# TGGT1_208370 – putative myosin heavy chain in Toxoplasma gondii

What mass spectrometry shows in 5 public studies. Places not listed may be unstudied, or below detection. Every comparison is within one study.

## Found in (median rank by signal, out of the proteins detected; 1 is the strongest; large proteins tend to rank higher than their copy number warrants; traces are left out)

tachyzoites [#590 of 4400 (3 studies, 470 to 710)]
cultured cells [#580 of 2600 (1 study)]

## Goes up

Toxoplasma gondii GT1 tachyzoites purified from infected human foreskin fibroblast cultures; iron depletion (deferoxamine) vs control: 1.5× (n=3)
Toxoplasma gondii tachyzoites (RH dKU80 background) complemented with TgPRO, grown in human fibroblasts and isolated; 1% oxygen vs 21% oxygen, in parasites with wild-type TgPRO: 1.4× (n=3)